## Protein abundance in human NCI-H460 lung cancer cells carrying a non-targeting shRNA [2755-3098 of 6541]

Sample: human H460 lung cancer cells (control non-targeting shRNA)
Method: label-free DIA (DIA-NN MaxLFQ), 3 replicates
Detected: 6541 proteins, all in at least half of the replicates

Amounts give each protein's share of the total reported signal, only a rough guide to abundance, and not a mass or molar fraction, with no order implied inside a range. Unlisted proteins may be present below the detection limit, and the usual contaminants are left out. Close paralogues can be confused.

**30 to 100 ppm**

| symbol | description |
| --- | --- |
| ABCF3 | ATP-binding cassette sub-family F member 3 |
| ACSL1 | Long-chain-fatty-acid--CoA ligase 1 |
| ACTMAP | Actin maturation protease |
| ADD3 | Gamma-adducin |
| ADNP | Activity-dependent neuroprotector homeobox protein |
| AKAP8L | A-kinase anchor protein 8-like |
| ALDH4A1 | Delta-1-pyrroline-5-carboxylate dehydrogenase, mitochondrial |
| ALDH6A1 | Methylmalonate-semialdehyde/malonate-semialdehyde dehydrogenase [acylating], mitochondrial |
| ALG1 | Chitobiosyldiphosphodolichol beta-mannosyltransferase |
| ANAPC2 | Anaphase-promoting complex subunit 2 |
| ANAPC4 | Anaphase-promoting complex subunit 4 |
| ANAPC5 | Anaphase-promoting complex subunit 5 |
| ANKRD28 | Serine/threonine-protein phosphatase 6 regulatory ankyrin repeat subunit A |
| AP3D1 | AP-3 complex subunit delta-1 |
| APPL1 | DCC-interacting protein 13-alpha |
| ARG2 | Arginase-2, mitochondrial |
| ARHGAP17 | Rho GTPase-activating protein 17 |
| ARHGAP4 | Rho GTPase-activating protein 4 |
| ARL2BP | ADP-ribosylation factor-like protein 2-binding protein |
| ARL6IP4 | ADP-ribosylation factor-like protein 6-interacting protein 4 |
| ARPC1A | Actin-related protein 2/3 complex subunit 1A |
| ASCC3 | Activating signal cointegrator 1 complex subunit 3 |
| ASF1B | Histone chaperone ASF1B |
| ASL | Argininosuccinate lyase |
| ASMTL | Probable bifunctional dTTP/UTP pyrophosphatase/methyltransferase protein |
| ASPSCR1 | Tether containing UBX domain for GLUT4 |
| ATAD2 | ATPase family AAA domain-containing protein 2 |
| ATG3 | Ubiquitin-like-conjugating enzyme ATG3 |
| ATP13A1 | Endoplasmic reticulum transmembrane helix translocase |
| ATP2C1 | Calcium-transporting ATPase type 2C member 1 |
| BABAM1 | BRISC and BRCA1-A complex member 1 |
| BCKDHA | 2-oxoisovalerate dehydrogenase subunit alpha, mitochondrial |
| BLOC1S5 | Biogenesis of lysosome-related organelles complex 1 subunit 5 |
| BNIP1 | Vesicle transport protein SEC20 |
| C11orf54 | Ester hydrolase C11orf54 |
| C1orf52 | UPF0690 protein C1orf52 |
| C2orf49 | Ashwin |
| C4orf33 | UPF0462 protein C4orf33 |
| C9orf40 | Uncharacterized protein C9orf40 |
| CAPN7 | Calpain-7 |
| CCDC134 | Coiled-coil domain-containing protein 134 |
| CCDC22 | Coiled-coil domain-containing protein 22 |
| CCNT1 | Cyclin-T1 |
| CD151 | CD151 antigen |
| CDC23 | Cell division cycle protein 23 homolog |
| CDCA5 | Sororin |
| CDK5RAP3 | CDK5 regulatory subunit-associated protein 3 |
| CENPH | Centromere protein H |
| CHMP2B | Charged multivesicular body protein 2b |
| CIZ1 | Cip1-interacting zinc finger protein |
| CKS2 | Cyclin-dependent kinases regulatory subunit 2 |
| CLASP1 | CLIP-associating protein 1 |
| CLPTM1 | Putative lipid scramblase CLPTM1 |
| CLPTM1L | Lipid scramblase CLPTM1L |
| CNOT10 | CCR4-NOT transcription complex subunit 10 |
| COG5 | Conserved oligomeric Golgi complex subunit 5 |
| COLGALT2 | Procollagen galactosyltransferase 2 |
| CRLF3 | Cytokine receptor-like factor 3 |
| CSK | Tyrosine-protein kinase CSK |
| CTSA | Lysosomal protective protein |
| CTSL | Procathepsin L |
| CTU2 | Cytoplasmic tRNA 2-thiolation protein 2 |
| CWC22 | Pre-mRNA-splicing factor CWC22 homolog |
| CWC27 | Spliceosome-associated protein CWC27 homolog |
| CXXC1 | CXXC-type zinc finger protein 1 |
| CYP51A1 | Lanosterol 14-alpha demethylase |
| DBN1 | Drebrin |
| DCAKD | Dephospho-CoA kinase domain-containing protein |
| DCPS | m7GpppX diphosphatase |
| DCUN1D5 | DCN1-like protein 5 |
| DDA1 | DET1- and DDB1-associated protein 1 |
| DDRGK1 | DDRGK domain-containing protein 1 |
| DDX20 | Probable ATP-dependent RNA helicase DDX20 |
| DGUOK | Deoxyguanosine kinase, mitochondrial |
| DHX37 | Probable ATP-dependent RNA helicase DHX37 |
| DHX38 | Pre-mRNA-splicing factor ATP-dependent RNA helicase PRP16 |
| DIP2B | Disco-interacting protein 2 homolog B |
| DNAAF10 | Dynein axonemal assembly factor 10 |
| DNAJB11 | DnaJ homolog subfamily B member 11 |
| DOCK11 | Dedicator of cytokinesis protein 11 |
| DOCK7 | Dedicator of cytokinesis protein 7 |
| DPP9 | Dipeptidyl peptidase 9 |
| DRG2 | Developmentally-regulated GTP-binding protein 2 |
| EHD2 | EH domain-containing protein 2 |
| EIPR1 | EARP and GARP complex-interacting protein 1 |
| ELMOD2 | ELMO domain-containing protein 2 |
| EML3 | Echinoderm microtubule-associated protein-like 3 |
| ENOPH1 | Enolase-phosphatase E1 |
| EPS15L1 | Epidermal growth factor receptor substrate 15-like 1 |
| ERCC2 | General transcription and DNA repair factor IIH helicase subunit XPD |
| ERCC3 | General transcription and DNA repair factor IIH helicase/translocase subunit XPB |
| ESF1 | ESF1 homolog |
| ESS2 | Splicing factor ESS-2 homolog |
| ETFDH | Electron transfer flavoprotein-ubiquinone oxidoreductase, mitochondrial |
| EXOC6 | Exocyst complex component 6 |
| EXOC7 | Exocyst complex component 7 |
| EZH2 | Histone-lysine N-methyltransferase EZH2 |
| FAHD1 | Oxaloacetate tautomerase FAHD1, mitochondrial |
| FAM114A2 | Protein FAM114A2 |
| FAM20B | Glycosaminoglycan xylosylkinase |
| FAM83A | Protein FAM83A |
| FAM98A | Protein FAM98A |
| FBXO6 | F-box only protein 6 |
| FGF2 | Fibroblast growth factor 2 |
| FNTA | Protein farnesyltransferase/geranylgeranyltransferase type-1 subunit alpha |
| FTL | Ferritin light chain |
| GAK | Cyclin-G-associated kinase |
| GALC | Galactocerebrosidase |
| GALNT5 | Polypeptide N-acetylgalactosaminyltransferase 5 |
| GAN | Gigaxonin |
| GEMIN6 | Gem-associated protein 6 |
| GFER | FAD-linked sulfhydryl oxidase ALR |
| GGA2 | ADP-ribosylation factor-binding protein GGA2 |
| GLIPR2 | Golgi-associated plant pathogenesis-related protein 1 |
| GLMN | Glomulin |
| GMFG | Glia maturation factor gamma |
| GMPPA | Mannose-1-phosphate guanylyltransferase regulatory subunit alpha |
| GMPR | GMP reductase 1 |
| GNE | Bifunctional UDP-N-acetylglucosamine 2-epimerase/N-acetylmannosamine kinase |
| GPHN | Gephyrin |
| GRB10 | Growth factor receptor-bound protein 10 |
| GSE1 | Genetic suppressor element 1 |
| GSTZ1 | Maleylacetoacetate isomerase |
| GTF2H4 | General transcription factor IIH subunit 4 |
| GTF3C1 | General transcription factor 3C polypeptide 1 |
| GTF3C2 | General transcription factor 3C polypeptide 2 |
| HAGH | Hydroxyacylglutathione hydrolase, mitochondrial |
| HDAC6 | Protein deacetylase HDAC6 |
| HDGFL2 | Hepatoma-derived growth factor-related protein 2 |
| HLCS | Biotin--protein ligase |
| HSD17B7 | 3-keto-steroid reductase/17-beta-hydroxysteroid dehydrogenase 7 |
| ICAM1 | Intercellular adhesion molecule 1 |
| IDH3G | Isocitrate dehydrogenase [NAD] subunit gamma, mitochondrial |
| IGBP1 | Immunoglobulin-binding protein 1 |
| INTS3 | Integrator complex subunit 3 |
| IPO8 | Importin-8 |
| KATNA1 | Katanin p60 ATPase-containing subunit A1 |
| KDM2A | Lysine-specific demethylase 2A |
| KIF16B | Kinesin-like protein KIF16B |
| KLC4 | Kinesin light chain 4 |
| KLHDC4 | Kelch domain-containing protein 4 |
| KYAT1 | Kynurenine--oxoglutarate transaminase 1 |
| LAMTOR5 | Ragulator complex protein LAMTOR5 |
| LENG8 | Leukocyte receptor cluster member 8 |
| LGALS3 | Galectin-3 |
| LMAN2L | VIP36-like protein |
| LRWD1 | Leucine-rich repeat and WD repeat-containing protein 1 |
| LTV1 | Protein LTV1 homolog |
| LYRM2 | LYR motif-containing protein 2 |
| LYRM4 | LYR motif-containing protein 4 |
| M6PR | Cation-dependent mannose-6-phosphate receptor |
| MAGEB1 | Melanoma-associated antigen B1 |
| MAP2K1 | Dual specificity mitogen-activated protein kinase kinase 1 |
| MAP2K4 | Dual specificity mitogen-activated protein kinase kinase 4 |
| MAPKAPK5 | MAP kinase-activated protein kinase 5 |
| MAPRE3 | Microtubule-associated protein RP/EB family member 3 |
| MBLAC2 | Acyl-coenzyme A thioesterase MBLAC2 |
| MED18 | Mediator of RNA polymerase II transcription subunit 18 |
| MED20 | Mediator of RNA polymerase II transcription subunit 20 |
| METTL14 | N(6)-adenosine-methyltransferase non-catalytic subunit METTL14 |
| METTL16 | RNA N(6)-adenosine-methyltransferase METTL16 |
| METTL17 | Ribosome assembly protein METTL17, mitochondrial |
| METTL3 | N(6)-adenosine-methyltransferase catalytic subunit METTL3 |
| MORF4L2 | Mortality factor 4-like protein 2 |
| MPC1 | Mitochondrial pyruvate carrier 1 |
| MRPL19 | Large ribosomal subunit protein bL19m |
| MRPL20 | Large ribosomal subunit protein bL20m |
| MRPS14 | Small ribosomal subunit protein uS14m |
| MRPS21 | Small ribosomal subunit protein bS21m |
| MSI2 | RNA-binding protein Musashi homolog 2 |
| MTO1 | 5-taurinomethyluridine-[tRNA] synthase subunit MTO1, mitochondrial |
| MTR | Methionine synthase |
| MYO1D | Unconventional myosin-Id |
| NAGA | Alpha-N-acetylgalactosaminidase |
| NAGK | N-acetyl-D-glucosamine kinase |
| NARF | Nuclear prelamin A recognition factor |
| NAV2 | Neuron navigator 2 |
| NDC80 | Kinetochore protein NDC80 homolog |
| NDUFA5 | NADH dehydrogenase [ubiquinone] 1 alpha subcomplex subunit 5 |
| NDUFB7 | NADH dehydrogenase [ubiquinone] 1 beta subcomplex subunit 7 |
| NEDD4 | E3 ubiquitin-protein ligase NEDD4 |
| NELFE | Negative elongation factor E |
| NEMP1 | Nuclear envelope integral membrane protein 1 |
| NFE2 | Transcription factor NF-E2 45 kDa subunit |
| NOL8 | Nucleolar protein 8 |
| NOSTRIN | Nostrin |
| NSMCE3 | Non-structural maintenance of chromosomes element 3 homolog |
| NSMCE4A | Non-structural maintenance of chromosomes element 4 homolog A |
| NSUN6 | tRNA (cytosine(72)-C(5))-methyltransferase NSUN6 |
| NUDT9 | ADP-ribose pyrophosphatase, mitochondrial |
| NUMB | Protein numb homolog |
| NUP58 | Nucleoporin p58/p45 |
| OGA | Protein O-GlcNAcase |
| OPA3 | Optic atrophy 3 protein |
| ORC2 | Origin recognition complex subunit 2 |
| ORC4 | Origin recognition complex subunit 4 |
| OSBPL8 | Oxysterol-binding protein-related protein 8 |
| OTUD6B | Deubiquitinase OTUD6B |
| OXA1L | Mitochondrial inner membrane protein OXA1L |
| PACS1 | Phosphofurin acidic cluster sorting protein 1 |
| PAN2 | PAN2-PAN3 deadenylation complex catalytic subunit PAN2 |
| PAXBP1 | PAX3- and PAX7-binding protein 1 |
| PCCB | Propionyl-CoA carboxylase beta chain, mitochondrial |
| PCYT1A | Choline-phosphate cytidylyltransferase A |
| PDCL3 | Phosducin-like protein 3 |
| PDIA5 | Protein disulfide-isomerase A5 |
| PGPEP1 | Pyroglutamyl-peptidase 1 |
| PHIP | PH-interacting protein |
| PIEZO1 | Piezo-type mechanosensitive ion channel component 1 |
| PIGS | GPI-anchor transamidase component PIGS |
| PKN2 | Serine/threonine-protein kinase N2 |
| PLA2G4A | Cytosolic phospholipase A2 |
| PLCB3 | 1-phosphatidylinositol 4,5-bisphosphate phosphodiesterase beta-3 |
| PLK1 | Serine/threonine-protein kinase PLK1 |
| PM20D2 | Xaa-Arg dipeptidase |
| PNKP | Bifunctional polynucleotide phosphatase/kinase |
| POFUT1 | GDP-fucose protein O-fucosyltransferase 1 |
| POGZ | Pogo transposable element with ZNF domain |
| POLB | DNA polymerase beta |
| POLR3B | DNA-directed RNA polymerase III subunit RPC2 |
| POLR3C | DNA-directed RNA polymerase III subunit RPC3 |
| POLR3E | DNA-directed RNA polymerase III subunit RPC5 |
| POP1 | Ribonucleases P/MRP protein subunit POP1 |
| POP4 | Ribonuclease P protein subunit p29 |
| PPIL4 | Peptidyl-prolyl cis-trans isomerase-like 4 |
| PPM1E | Protein phosphatase 1E |
| PPP1R12A | Protein phosphatase 1 regulatory subunit 12A |
| PRC1 | Protein regulator of cytokinesis 1 |
| PRXL2B | Prostamide/prostaglandin F synthase |
| PSEN2 | Presenilin-2 |
| PURB | Transcriptional regulator protein Pur-beta |
| PXMP2 | Peroxisomal membrane protein 2 |
| PYCR3 | Pyrroline-5-carboxylate reductase 3 |
| PYGB | Glycogen phosphorylase, brain form |
| PYGL | Glycogen phosphorylase, liver form |
| RAB4A | Ras-related protein Rab-4A |
| RAB5B | Ras-related protein Rab-5B |
| RAB6B | Ras-related protein Rab-6B |
| RAB8A | Ras-related protein Rab-8A |
| RABIF | Guanine nucleotide exchange factor MSS4 |
| RBFOX2/RBFOX1 | RNA binding protein fox-1 homolog 2 |
| RBM22 | Pre-mRNA-splicing factor RBM22 |
| RBM6 | RNA-binding protein 6 |
| RBM7 | RNA-binding protein 7 |
| RBMXL1 | RNA binding motif protein, X-linked-like-1 |
| REPIN1 | DNA-binding protein REPIN1 |
| RETREG3 | Reticulophagy regulator 3 |
| RFC1 | Replication factor C subunit 1 |
| RGS10 | Regulator of G-protein signaling 10 |
| RIMOC1 | RAB7A-interacting MON1-CCZ1 complex subunit 1 |
| RIOX2 | Ribosomal oxygenase 2 |
| RLIG1 | RNA ligase 1 |
| RNF113A | E3 ubiquitin-protein ligase RNF113A |
| RNF114 | E3 ubiquitin-protein ligase RNF114 |
| RNF214 | RING finger protein 214 |
| RNF7 | RING-box protein 2 |
| RPL36AL | Ribosomal protein eL42-like |
| RPL38 | Large ribosomal subunit protein eL38 |
| RTN2 | Reticulon-2 |
| RWDD4 | RWD domain-containing protein 4 |
| SAMHD1 | Deoxynucleoside triphosphate triphosphohydrolase SAMHD1 |
| SAP30BP | SAP30-binding protein |
| SARS2 | Serine--tRNA ligase, mitochondrial |
| SBNO1 | Protein strawberry notch homolog 1 |
| SCAF11 | Protein SCAF11 |
| SCARB2 | Lysosome membrane protein 2 |
| SCPEP1 | Retinoid-inducible serine carboxypeptidase |
| SCRN2 | Secernin-2 |
| SDAD1 | Protein SDA1 homolog |
| SDCCAG8 | Serologically defined colon cancer antigen 8 |
| SEC24B | Protein transport protein Sec24B |
| SENP3 | Sentrin-specific protease 3 |
| SGO1 | Shugoshin 1 |
| SH3BGRL2 | SH3 domain-binding glutamic acid-rich-like protein 2 |
| SH3GLB1 | Endophilin-B1 |
| SHPK | Sedoheptulokinase |
| SIN3A | Paired amphipathic helix protein Sin3a |
| SIRT5 | NAD-dependent protein deacylase sirtuin-5, mitochondrial |
| SLC19A1 | Reduced folate transporter |
| SLC1A4 | Neutral amino acid transporter A |
| SLC25A17 | Peroxisomal membrane protein PMP34 |
| SLC25A20 | Mitochondrial carnitine/acylcarnitine carrier protein |
| SLC38A5 | Sodium-coupled neutral amino acid transporter 5 |
| SLC4A1 | Band 3 anion transport protein |
| SMAD4 | Mothers against decapentaplegic homolog 4 |
| SMARCA2 | SWI/SNF-related matrix-associated actin-dependent regulator of chromatin subfamily A member 2 |
| SMARCAD1 | SWI/SNF-related matrix-associated actin-dependent regulator of chromatin subfamily A containing DEAD/H box 1 |
| SMC5 | Structural maintenance of chromosomes protein 5 |
| SNAPIN | SNARE-associated protein Snapin |
| SP1 | Transcription factor Sp1 |
| SPAG7 | Sperm-associated antigen 7 |
| SPART | Spartin |
| SPC25 | Kinetochore protein Spc25 |
| SPG21 | Maspardin |
| SS18 | Protein SSXT |
| STARD3NL | STARD3 N-terminal-like protein |
| STK38 | Serine/threonine-protein kinase 38 |
| STX12 | Syntaxin-12 |
| STX6 | Syntaxin-6 |
| SUDS3 | Sin3 histone deacetylase corepressor complex component SDS3 |
| SUGP1 | SURP and G-patch domain-containing protein 1 |
| SYAP1 | Synapse-associated protein 1 |
| TDP2 | Tyrosyl-DNA phosphodiesterase 2 |
| THEM6 | Protein THEM6 |
| THG1L | Probable tRNA(His) guanylyltransferase |
| THOC7 | THO complex subunit 7 |
| TIA1 | Cytotoxic granule associated RNA binding protein TIA1 |
| TLE3 | Transducin-like enhancer protein 3 |
| TMEM9B | Transmembrane protein 9B |
| TMT1A | Thiol S-methyltransferase TMT1A |
| TOR1A | Torsin-1A |
| TPP1 | Tripeptidyl-peptidase 1 |
| TRAF2 | TNF receptor-associated factor 2 |
| TRAPPC12 | Trafficking protein particle complex subunit 12 |
| TRAPPC8 | Trafficking protein particle complex subunit 8 |
| TRIM5 | Tripartite motif-containing protein 5 |
| TRUB1 | Pseudouridylate synthase TRUB1 |
| TSG101 | Tumor susceptibility gene 101 protein |
| TSPYL5 | Testis-specific Y-encoded-like protein 5 |
| TTF2 | Transcription termination factor 2 |
| TUBGCP2 | Gamma-tubulin complex component 2 |
| TXNIP | Thioredoxin-interacting protein |
| UBE3A | Ubiquitin-protein ligase E3A |
| UBR7 | Putative E3 ubiquitin-protein ligase UBR7 |
| UCK2 | Uridine-cytidine kinase 2 |
| UPF2 | Regulator of nonsense transcripts 2 |
| UQCC3 | Ubiquinol-cytochrome-c reductase complex assembly factor 3 |
| URB2 | Unhealthy ribosome biogenesis protein 2 homolog |
| URI1 | Unconventional prefoldin RPB5 interactor 1 |
| USP24 | Ubiquitin carboxyl-terminal hydrolase 24 |
| VAC14 | Protein VAC14 homolog |
| WAC | WW domain-containing adapter protein with coiled-coil |
| WASHC4 | WASH complex subunit 4 |
| WASHC5 | WASH complex subunit 5 |
| WDR6 | tRNA (34-2'-O)-methyltransferase regulator WDR6 |
| XRN2 | 5'-3' exoribonuclease 2 |
| YDJC | Carbohydrate deacetylase |
| ZC3H18 | Zinc finger CCCH domain-containing protein 18 |
| ZCCHC3 | Zinc finger CCHC domain-containing protein 3 |
| ZMIZ1 | Zinc finger MIZ domain-containing protein 1 |
| ZMYND8 | MYND-type zinc finger-containing chromatin reader ZMYND8 |
| ZNF330 | Zinc finger protein 330 |
| ZW10 | Centromere/kinetochore protein zw10 homolog |
| ZZEF1 | Zinc finger ZZ-type and EF-hand domain-containing protein 1 |